Title: Insoluble proteins in baker's yeast lacking Hsf1, Msn2 and Msn4 versus wild type at 25 °C

Msn2 and Msn4 are paralogous yeast transcription factors that activate general stress and carbohydrate storage genes. Hsf1 controls chaperone genes during heat shock. Cells with Msn2 and Msn4 deleted and the essential Hsf1 depleted were compared with wild-type cells at normal growth temperature. The insoluble pellet from ultracentrifuged lysates, which includes membranes and any aggregates, was analysed.

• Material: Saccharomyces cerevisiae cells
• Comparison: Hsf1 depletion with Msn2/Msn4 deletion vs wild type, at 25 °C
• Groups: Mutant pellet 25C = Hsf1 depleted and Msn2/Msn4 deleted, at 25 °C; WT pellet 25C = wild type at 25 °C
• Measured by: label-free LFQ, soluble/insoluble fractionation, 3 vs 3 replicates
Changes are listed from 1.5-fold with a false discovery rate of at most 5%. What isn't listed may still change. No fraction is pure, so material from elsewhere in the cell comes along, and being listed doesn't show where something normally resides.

Of 2699 proteins tested, 1 was higher and 13 lower in “Mutant pellet 25C” than in “WT pellet 25C”.

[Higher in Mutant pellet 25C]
• IMD2 (Inosine-5'-monophosphate dehydrogenase 2) | 2.3x

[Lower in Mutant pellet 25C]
• GPH1 (Glycogen phosphorylase) | 50x
• RTN2 (Reticulon-like protein 2) | 38x
• GSY2 (Glycogen [starch] synthase isoform 2) | 19x
• PNC1 (Nicotinamidase) | 9.4x
• HSP42 (Heat shock protein 42) | 8.9x
• PGM2 (Phosphoglucomutase 2) | 6.6x
• GLK1 (Glucokinase-1) | 6.1x
• PDR15 (ATP-dependent permease PDR15) | 5.2x
• HXK1 (Hexokinase-1) | 4.6x
• TDH1 (Glyceraldehyde-3-phosphate dehydrogenase 1) | 3.4x
• TPS1 (Alpha,alpha-trehalose-phosphate synthase [UDP-forming] 56 kDa subunit) | 3.3x
• YGP1 (Protein YGP1) | 3.3x
• TPS2 (Trehalose-phosphatase) | 2.4x

The proteins lower in the mutant include stress-induced enzymes of glycogen metabolism (GPH1, GSY2, PGM2) and trehalose synthesis (TPS1, TPS2), along with HSP42, PNC1 and YGP1. This pattern fits the loss of basal Msn2/Msn4 activity. Because this is a sedimenting fraction, levels reflect both abundance and insolubility.